Title: EGFP-SEPT6 interactors in human HEK293T cells co-expressing catalytically inactive Vibrio RID

EGFP-tagged septin-6 was expressed in human HEK293T cells together with a catalytically dead form (C2835A) of the Rho inactivation domain (RID) of the Vibrio MARTX toxin, and pulled down on anti-EGFP nanobody beads. These pull-downs are compared with pull-downs from cells given vectors without the RID or SEPT6 inserts. Active RID attaches long-chain fatty acids to lysines of host proteins, including septins, so this inactive mutant gives the baseline set of SEPT6 partners without that modification. Septins are GTP-binding proteins that assemble into hetero-oligomers and filaments, the fourth cytoskeletal system of mammalian cells.

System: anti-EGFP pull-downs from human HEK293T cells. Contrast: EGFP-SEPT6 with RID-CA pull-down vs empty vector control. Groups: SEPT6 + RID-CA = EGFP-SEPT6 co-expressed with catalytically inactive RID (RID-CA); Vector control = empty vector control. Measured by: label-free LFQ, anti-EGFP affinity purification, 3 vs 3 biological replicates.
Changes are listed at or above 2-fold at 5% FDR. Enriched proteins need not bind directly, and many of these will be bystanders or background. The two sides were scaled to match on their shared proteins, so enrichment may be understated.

Of 827 proteins compared, 143 were enriched.

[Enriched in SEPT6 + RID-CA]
• SEPTIN6 (Septin-6) [Q14141] [2100-fold, q=2e-08]
• SEPTIN11 (Septin-11) [Q9NVA2] [380-fold, q=3e-08]
• SEPTIN7 (Septin-7) [Q16181] [270-fold, q=3e-09]
• SEPTIN2 (Septin-2) [Q15019] [210-fold, q=3e-09]
• SEPTIN9 (Septin-9) [Q9UHD8] [190-fold, q=2e-08]
• IRS4 (Insulin receptor substrate 4) [O14654] [23-fold, q=0.0001]
• EMD (Emerin) [P50402] [18-fold, q=3e-06]
• HSPA8 (Heat shock cognate 71 kDa protein) [P11142] [16-fold, q=1e-08]
• TUBB6 (Tubulin beta-6 chain) [Q9BUF5] [13-fold, q=0.002]
• GCN1 (Stalled ribosome sensor GCN1) [Q92616] [9.2-fold, q=4e-06]
• DNAJA1 (DnaJ homolog subfamily A member 1) [P31689] [8.7-fold, q=2e-05]
• HSPA5 (Endoplasmic reticulum chaperone BiP) [P11021] [7.4-fold, q=2e-08]
• UBA52/RPS27A/UBB/… (Ubiquitin-ribosomal protein eL40 fusion protein) [P62987] [7.4-fold, q=9e-07]
• ABCD3 (ATP-binding cassette sub-family D member 3) [P28288] [7.3-fold, q=0.002]
• USP7 (Ubiquitin carboxyl-terminal hydrolase 7) [Q93009] [7.2-fold, q=6e-06]
• NUP93 (Nuclear pore complex protein Nup93) [Q8N1F7] [7.1-fold, q=2e-05]
• DYNC1H1 (Cytoplasmic dynein 1 heavy chain 1) [Q14204] [7.1-fold, q=2e-05]
• SLC25A5 (ADP/ATP translocase 2) [P05141] [7-fold, q=3e-05]
• SLC25A3 (Solute carrier family 25 member 3) [Q00325] [7-fold, q=8e-05]
• HSPA1B/HSPA1A (Heat shock 70 kDa protein 1B) [P0DMV9] [6.4-fold, q=4e-07]
• SLC25A6 (ADP/ATP translocase 3) [P12236] [6.2-fold, q=0.0007]
• AIFM1 (Apoptosis-inducing factor 1, mitochondrial) [O95831] [6.1-fold, q=9e-05]
• RARS2 (Probable arginine--tRNA ligase, mitochondrial) [Q5T160] [6-fold, q=0.006]
• TUBA1C (Tubulin alpha-1C chain) [Q9BQE3] [5.8-fold, q=4e-07]
• SLC25A1 (Tricarboxylate transport protein, mitochondrial) [P53007] [5.8-fold, q=9e-06]
• TUBB4A (Tubulin beta-4A chain) [P04350] [5.3-fold, q=8e-05]
• HSD17B12 (Very-long-chain 3-oxoacyl-CoA reductase) [Q53GQ0] [5.1-fold, q=0.0003]
• TUBA1B (Tubulin alpha-1B chain) [P68363] [4.8-fold, q=4e-06]
• ATP5F1C (ATP synthase F(1) complex subunit gamma, mitochondrial) [P36542] [4.7-fold, q=0.0001]
• PSMC3 (26S proteasome regulatory subunit 6A) [P17980] [4.7-fold, q=2e-05]
• TECR (Very-long-chain enoyl-CoA reductase) [Q9NZ01] [4.6-fold, q=0.005]
• ATAD3A (ATPase family AAA domain-containing protein 3A) [Q9NVI7] [4.5-fold, q=6e-06]
• MSH6 (DNA mismatch repair protein Msh6) [P52701] [4.3-fold, q=0.0002]
• SLC25A10 (Mitochondrial dicarboxylate carrier) [Q9UBX3] [4.2-fold, q=0.0006]
• SLC25A13 (Electrogenic aspartate/glutamate antiporter SLC25A13, mitochondrial) [Q9UJS0] [4.1-fold, q=6e-07]
• HACD3 (Very-long-chain (3R)-3-hydroxyacyl-CoA dehydratase 3) [Q9P035] [4.1-fold, q=0.003]
• TUBB4B (Tubulin beta-4B chain) [P68371] [4-fold, q=1e-06]
• TUBB8 (Tubulin beta-8 chain) [Q3ZCM7] [3.8-fold, q=3e-06]
• MAPK1 (Mitogen-activated protein kinase 1) [P28482] [3.6-fold, q=3e-06]
• TIMM50 (Mitochondrial import inner membrane translocase subunit TIM50) [Q3ZCQ8] [3.6-fold, q=0.0009]
• SLC25A11 (Mitochondrial 2-oxoglutarate/malate carrier protein) [Q02978] [3.6-fold, q=0.003]
• XPOT (Exportin-T) [O43592] [3.5-fold, q=0.0003]
• TUBB (Tubulin beta chain) [P07437] [3.5-fold, q=2e-05]
• ATP5F1A (ATP synthase F(1) complex subunit alpha, mitochondrial) [P25705] [3.5-fold, q=2e-05]
• MCM7 (DNA replication licensing factor MCM7) [P33993] [3.5-fold, q=0.002]
• NDUFS2 (NADH dehydrogenase [ubiquinone] iron-sulfur protein 2, mitochondrial) [O75306] [3.5-fold, q=0.0001]
• VPS4A (Vacuolar protein sorting-associated protein 4A) [Q9UN37] [3.5-fold, q=3e-05]
• RPS27 (Small ribosomal subunit protein eS27) [P42677] [3.4-fold, q=8e-05]
• NONO (Non-POU domain-containing octamer-binding protein) [Q15233] [3.3-fold, q=0.0002]
• RUVBL1 (RuvB-like 1) [Q9Y265] [3.3-fold, q=3e-06]
• SEC61A1 (Protein transport protein Sec61 subunit alpha isoform 1) [P61619] [3.2-fold, q=0.0002]
• PRKDC (DNA-dependent protein kinase catalytic subunit) [P78527] [3.2-fold, q=0.002]
• TUBB2B (Tubulin beta-2B chain) [Q9BVA1] [3.1-fold, q=7e-06]
• SAMHD1 (Deoxynucleoside triphosphate triphosphohydrolase SAMHD1) [Q9Y3Z3] [3.1-fold, q=0.0008]
• PHGDH (D-3-phosphoglycerate dehydrogenase) [O43175] [3.1-fold, q=2e-06]
• CAD (Multifunctional protein CAD) [P27708] [3-fold, q=3e-06]
• SLC16A1 (Monocarboxylate transporter 1) [P53985] [2.9-fold, q=6e-06]
• RUVBL2 (RuvB-like 2) [Q9Y230] [2.9-fold, q=4e-06]
• CCT4 (T-complex protein 1 subunit delta) [P50991] [2.9-fold, q=1e-05]
• KCTD12 (BTB/POZ domain-containing protein KCTD12) [Q96CX2] [2.9-fold, q=0.0006]
• CCT2 (T-complex protein 1 subunit beta) [P78371] [2.8-fold, q=2e-05]
• ATP2A2 (Sarcoplasmic/endoplasmic reticulum calcium ATPase 2) [P16615] [2.8-fold, q=0.003]
• PFKL (ATP-dependent 6-phosphofructokinase, liver type) [P17858] [2.8-fold, q=0.0001]
• PSMD2 (26S proteasome non-ATPase regulatory subunit 2) [Q13200] [2.7-fold, q=0.008]
• PSMD3 (26S proteasome non-ATPase regulatory subunit 3) [O43242] [2.7-fold, q=0.0002]
• HSPBP1 (Hsp70-binding protein 1) [Q9NZL4] [2.7-fold, q=0.01]
• UQCRC2 (Cytochrome b-c1 complex subunit 2, mitochondrial) [P22695] [2.7-fold, q=8e-05]
• UNC45A (Protein unc-45 homolog A) [Q9H3U1] [2.7-fold, q=0.001]
• ALDH1B1 (Aldehyde dehydrogenase X, mitochondrial) [P30837] [2.6-fold, q=0.0002]
• HSPH1 (Heat shock protein 105 kDa) [Q92598] [2.6-fold, q=2e-05]
• NTPCR (Cancer-related nucleoside-triphosphatase) [Q9BSD7] [2.5-fold, q=0.0002]
• CCT3 (T-complex protein 1 subunit gamma) [P49368] [2.5-fold, q=3e-06]
• MTHFD2 (Bifunctional methylenetetrahydrofolate dehydrogenase/cyclohydrolase, mitochondrial) [P13995] [2.5-fold, q=0.0002]
• ATXN10 (Ataxin-10) [Q9UBB4] [2.5-fold, q=0.004]
• HSPA9 (Stress-70 protein, mitochondrial) [P38646] [2.5-fold, q=2e-05]
• SSR4 (Translocon-associated protein subunit delta) [P51571] [2.5-fold, q=0.002]
• RPL23 (Large ribosomal subunit protein uL14) [P62829] [2.4-fold, q=6e-05]
• DOCK7 (Dedicator of cytokinesis protein 7) [Q96N67] [2.4-fold, q=0.002]
• CCT6A (T-complex protein 1 subunit zeta) [P40227] [2.4-fold, q=0.0001]
• HUWE1 (E3 ubiquitin-protein ligase HUWE1) [Q7Z6Z7] [2.4-fold, q=0.008]
• PGAM5 (Serine/threonine-protein phosphatase PGAM5, mitochondrial) [Q96HS1] [2.3-fold, q=0.003]
• NOP58 (Nucleolar protein 58) [Q9Y2X3] [2.3-fold, q=0.003]
• LPCAT1 (Lysophosphatidylcholine acyltransferase 1) [Q8NF37] [2.3-fold, q=0.003]
• TCP1 (T-complex protein 1 subunit alpha) [P17987] [2.3-fold, q=4e-06]
• RBM14 (RNA-binding protein 14) [Q96PK6] [2.3-fold, q=0.002]
• GTF3C4 (General transcription factor 3C polypeptide 4) [Q9UKN8] [2.2-fold, q=0.0009]
• SFPQ (Splicing factor, proline- and glutamine-rich) [P23246] [2.2-fold, q=0.002]
• CCT8 (T-complex protein 1 subunit theta) [P50990] [2.2-fold, q=1e-05]
• ESYT2 (Extended synaptotagmin-2) [A0FGR8] [2.2-fold, q=0.008]
• DHCR7 (7-dehydrocholesterol reductase) [Q9UBM7] [2.2-fold, q=0.003]
• LMNB1 (Lamin-B1) [P20700] [2.1-fold, q=0.002]
• SPTLC1 (Serine palmitoyltransferase 1) [O15269] [2.1-fold, q=0.0006]
• PSMC5 (26S proteasome regulatory subunit 8) [P62195] [2.1-fold, q=0.002]
• SLC3A2 (Amino acid transporter heavy chain SLC3A2) [P08195] [2.1-fold, q=0.0001]
• VDAC3 (Non-selective voltage-gated ion channel VDAC3) [Q9Y277] [2.1-fold, q=0.002]
• CDK4 (Cyclin-dependent kinase 4) [P11802] [2.1-fold, q=0.0002]
• SLC1A5 (Neutral amino acid transporter B(0)) [Q15758] [2.1-fold, q=0.004]
• PFKM (ATP-dependent 6-phosphofructokinase, muscle type) [P08237] [2.1-fold, q=0.003]
• ATP5F1B (ATP synthase F(1) complex subunit beta, mitochondrial) [P06576] [2.1-fold, q=0.001]
• PSMC4 (26S proteasome regulatory subunit 6B) [P43686] [2.1-fold, q=0.002]
• MATR3 (Matrin-3) [P43243] [2.1-fold, q=0.008]
• AGK (Acylglycerol kinase, mitochondrial) [Q53H12] [2-fold, q=0.0002]
• XPO1 (Exportin-1) [O14980] [2-fold, q=0.0006]

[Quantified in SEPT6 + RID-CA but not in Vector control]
• CPSF2 (Cleavage and polyadenylation specificity factor subunit 2) [Q9P2I0] [3/3 replicates]
• TRIM32 (E3 ubiquitin-protein ligase TRIM32) [Q13049] [3/3 replicates]
• SEPTIN8 (Septin-8) [Q92599] [3/3 replicates]
• SEPTIN3 (Neuronal-specific septin-3) [Q9UH03] [3/3 replicates]
• RO60 (RNA-binding protein RO60) [P10155] [3/3 replicates]
• SEPTIN10 (Septin-10) [Q9P0V9] [3/3 replicates]
• BAG2 (BAG family molecular chaperone regulator 2) [O95816] [3/3 replicates]
• DNAJA2 (DnaJ homolog subfamily A member 2) [O60884] [3/3 replicates]
• FAF2 (FAS-associated factor 2) [Q96CS3] [3/3 replicates]
• PLCG1 (1-phosphatidylinositol 4,5-bisphosphate phosphodiesterase gamma-1) [P19174] [3/3 replicates]
• SLC25A12 (Electrogenic aspartate/glutamate antiporter SLC25A12, mitochondrial) [O75746] [3/3 replicates]
• GLUD1/GLUD2 (Glutamate dehydrogenase 1, mitochondrial) [P00367] [3/3 replicates]
• BSG (Basigin) [P35613] [3/3 replicates]
• GCDH (Glutaryl-CoA dehydrogenase, mitochondrial) [Q92947] [3/3 replicates]
• COQ8A (Atypical kinase COQ8A, mitochondrial) [Q8NI60] [3/3 replicates]
• HSPA4L (Heat shock 70 kDa protein 4L) [O95757] [3/3 replicates]
• HAX1 (HCLS1-associated protein X-1) [O00165] [3/3 replicates]
• PSMC2 (26S proteasome regulatory subunit 7) [P35998] [3/3 replicates]
• SUCLA2 (Succinate--CoA ligase [ADP-forming] subunit beta, mitochondrial) [Q9P2R7] [3/3 replicates]
• IQGAP2 (Ras GTPase-activating-like protein IQGAP2) [Q13576] [3/3 replicates]
• DNAJA3 (DnaJ homolog subfamily A member 3, mitochondrial) [Q96EY1] [3/3 replicates]
• ATP6V1A (V-type proton ATPase catalytic subunit A) [P38606] [3/3 replicates]
• GOPC (Golgi-associated PDZ and coiled-coil motif-containing protein) [Q9HD26] [3/3 replicates]
• HSPB1 (Heat shock protein beta-1) [P04792] [3/3 replicates]
• MTR (Methionine synthase) [Q99707] [3/3 replicates]
• BAG6 (Large proline-rich protein BAG6) [P46379] [3/3 replicates]
• NUP205 (Nuclear pore complex protein Nup205) [Q92621] [3/3 replicates]
• MMS19 (MMS19 nucleotide excision repair protein homolog) [Q96T76] [3/3 replicates]
• AKAP8L (A-kinase anchor protein 8-like) [Q9ULX6] [3/3 replicates]
• SCO2 (Protein SCO2 homolog, mitochondrial) [O43819] [3/3 replicates]
• SESTD1 (SEC14 domain and spectrin repeat-containing protein 1) [Q86VW0] [3/3 replicates]
• PSMD6 (26S proteasome non-ATPase regulatory subunit 6) [Q15008] [3/3 replicates]
• NCLN (BOS complex subunit NCLN) [Q969V3] [3/3 replicates]
• SFXN1 (Sideroflexin-1) [Q9H9B4] [3/3 replicates]
• DNAJB6 (DnaJ homolog subfamily B member 6) [O75190] [3/3 replicates]
• RHOT2 (Mitochondrial Rho GTPase 2) [Q8IXI1] [3/3 replicates]
• MAP1B (Microtubule-associated protein 1B) [P46821] [3/3 replicates]
• RCN2 (Reticulocalbin-2) [Q14257] [3/3 replicates]
• S100A8 (Protein S100-A8) [P05109] [3/3 replicates]
• COPA (Coatomer subunit alpha) [P53621] [3/3 replicates]

Other septins dominate the enriched proteins: SEPTIN2, SEPTIN7, SEPTIN9 and SEPTIN11 are each enriched roughly 190- to 380-fold, and SEPTIN3, SEPTIN8 and SEPTIN10 were not detected in the control. This fits the known assembly of SEPT6-group septins with SEPT2-group, SEPT7 and SEPT9 subunits into rod-shaped complexes. Chaperones such as HSPA8, DNAJA1 and BAG2, along with mitochondrial carriers of the SLC25 family, are also enriched, but these are common in pull-downs of overexpressed baits and may not be specific partners.